# Aggregatibacter aphrophilus tpiA (Triosephosphate isomerase)

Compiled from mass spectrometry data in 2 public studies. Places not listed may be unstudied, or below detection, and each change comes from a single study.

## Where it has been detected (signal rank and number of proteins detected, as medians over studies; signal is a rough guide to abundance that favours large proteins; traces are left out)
• cultured cells  #53 of 1600 (1 study)

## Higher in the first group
• immortalized human gingival keratinocyte HGEK-16 cells; HK83 Δhcp vs wild-type HK83, both with A. actinomycetemcomitans JP2: 2x (n=6)
• immortalized human gingival keratinocyte HGEK-16 cells; HK83 Δtle5 Δglh vs wild-type HK83, both with A. actinomycetemcomitans JP2: 1.9x (n=6)